**Escherichia coli lgoR, Probable HTH-type transcriptional regulator LgoR**

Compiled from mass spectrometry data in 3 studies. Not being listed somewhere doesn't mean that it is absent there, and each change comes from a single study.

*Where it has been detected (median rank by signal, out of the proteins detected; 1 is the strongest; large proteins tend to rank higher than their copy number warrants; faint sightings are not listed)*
cultured cells  no. 1500 of 2900 (1 study)

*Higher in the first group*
CP4-57 prophage deletion vs wild type, mid-log in LB [Escherichia coli BW25113 cultures]: 2.2-fold (n=3)
ssrA deletion vs wild type, mid-log in LB [Escherichia coli BW25113 cultures]: 2.5-fold (n=3)
nitroxoline-resistant mutant M7 vs wild type [Escherichia coli ATCC 25922 grown to early stationary phase in Mueller-Hinton broth]: 3-fold (n=4)